## Pcdhgb6 Protocadherin gamma B6, Mus musculus

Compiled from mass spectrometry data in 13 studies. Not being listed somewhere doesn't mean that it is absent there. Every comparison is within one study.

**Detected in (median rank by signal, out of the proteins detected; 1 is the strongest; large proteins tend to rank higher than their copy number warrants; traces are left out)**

  cerebrospinal fluid [rank 1300 of 1900 (1 study)]
  cortical neurons [rank 2900 of 8600 (1 study)]
  cultured hippocampal neurons [rank 2600 of 4400 (1 study)]
  cerebellum [rank 3600 of 6900 (1 study)]
  hippocampus [rank 4400 of 6600 (1 study)]
  cerebral cortex [rank 5200 of 8600 (1 study)]
  spinal cord stem cell cultures [rank 5200 of 7700 (1 study)]
  forebrain [rank 5200 of 7600 (1 study)]
  primary neurons [rank 5900 of 9200 (1 study)]

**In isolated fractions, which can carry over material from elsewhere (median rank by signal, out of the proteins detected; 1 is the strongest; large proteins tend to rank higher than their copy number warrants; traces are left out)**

  B16-F10 cells, extracellular vesicles [rank 190 of 1500 (1 study)]
  B16-F1R2 cells, extracellular vesicles [rank 230 of 1500 (1 study)]
  B16-F1 cells, extracellular vesicles [rank 250 of 1500 (1 study)]
  8661 pancreatic cancer cells, culture medium [rank 780 of 2600 (1 study)]

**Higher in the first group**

  secreted proteins in concentrated culture supernatant of mouse 9091 pancreatic cancer cells | trametinib plus nintedanib (7 days) vs untreated | 1.5× (n=3)

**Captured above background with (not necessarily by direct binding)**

  primary hippocampal neurons from wild-type neonatal mice cultured to DIV12, biotinylated by antibody-guided proximity labeling | anti-IgLON5 antibody-induced IgLON5 cluster proximity labeling vs control IgG labeling | quantified only in anti-IgLON5 (n=4)

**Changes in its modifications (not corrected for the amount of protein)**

  S547 phosphorylation (Q91XX4): mouse Ba/F3 pro-B cells expressing JAK2 | JAK2 V617F vs wild-type JAK2, both untreated | 2.2× lower (n=4)
  S547 phosphorylation (Q91XX4): mouse Ba/F3 pro-B cells expressing JAK2 | ruxolitinib and EPO vs EPO alone, wild-type JAK2 | 1.7× lower (n=4)